Nicotinamide nucleotide transhydrogenase (NNT) in Chlorocebus sabaeus [A0A0D9RW15]

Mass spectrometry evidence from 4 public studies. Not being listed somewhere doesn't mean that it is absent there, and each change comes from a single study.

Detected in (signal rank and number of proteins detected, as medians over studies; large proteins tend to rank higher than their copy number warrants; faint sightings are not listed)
Vero E6 cells (Chlorocebus sabaeus with Severe acute respiratory syndrome coronavirus 2); #650 of 4400 (3 studies, 470 to 680)
Vero E6 cells; #920 of 5100 (2 studies, 660 to 1200)
COS-7 cells; #1700 of 7900 (1 study)